# DNAJA1 (DnaJ heat shock protein family (Hsp40) member A1), Felis catus [A0ABI7X9M0]

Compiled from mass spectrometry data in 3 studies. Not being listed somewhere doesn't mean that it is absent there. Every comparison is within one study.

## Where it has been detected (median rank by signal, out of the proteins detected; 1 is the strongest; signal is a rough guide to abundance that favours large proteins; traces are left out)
  oocytes	no. 860 of 3200 (1 study)
  brain	no. 610 of 1300 (1 study)
  renal cortex	no. 1100 of 2600 (1 study)
  renal medulla	no. 1400 of 2400 (1 study)